# CNOT9 (CCR4-NOT transcription complex subunit 9) in Sus scrofa

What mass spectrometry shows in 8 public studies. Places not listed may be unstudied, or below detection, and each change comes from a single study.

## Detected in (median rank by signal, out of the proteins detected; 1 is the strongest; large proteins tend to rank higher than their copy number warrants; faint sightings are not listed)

- proximal colon | #1800 of 3500 (1 study)
- duodenum | #1900 of 3500 (1 study)
- pancreatic ductal organoids | #3100 of 8300 (1 study)
- longissimus dorsi muscle | #2500 of 5100 (1 study)
- cecum | #2400 of 3500 (1 study)
- granulosa cells | #2800 of 4300 (1 study)
- pancreas | #3400 of 6500 (2 studies, 2500 to 4300)
- anterior pituitary cells | #3400 of 6400 (1 study)
- lung | #4100 of 6100 (1 study)